## CSTF1 Cleavage stimulation factor subunit 1, Chlorocebus sabaeus [A0A0D9RSB2]

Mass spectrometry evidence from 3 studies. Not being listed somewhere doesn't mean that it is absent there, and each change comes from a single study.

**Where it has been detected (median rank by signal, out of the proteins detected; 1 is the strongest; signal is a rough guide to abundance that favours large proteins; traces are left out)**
  Vero E6 cells (Chlorocebus sabaeus with Severe acute respiratory syndrome coronavirus 2) | rank 2400 of 5300 (2 studies)
  COS-7 cells | rank 3100 of 7900 (1 study)
  Vero E6 cells | rank 2900 of 6100 (1 study)